Proteasome maturation protein (Pomp), Rattus norvegicus [A0A8I5ZXX9]

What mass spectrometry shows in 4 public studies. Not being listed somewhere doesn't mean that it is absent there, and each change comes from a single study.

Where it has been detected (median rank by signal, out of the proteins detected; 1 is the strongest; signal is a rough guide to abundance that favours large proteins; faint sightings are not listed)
  cardiomyocytes [#2700 of 4000 (1 study)]
  PC12 cells [#2700 of 3900 (1 study)]
  neurointermediate lobe of pituitary [#5300 of 7800 (1 study)]

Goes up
  angiotumoroids of primary rat breast tumor cells co-cultured with adipose-derived microvascular fragments in low-attachment culture vs spheroids of rat adipose-derived microvascular fragments grown in low-attachment culture | angiotumoroid (tumor cells plus microvascular fragments) vs microvascular fragment spheroid | 1.8× (n=4)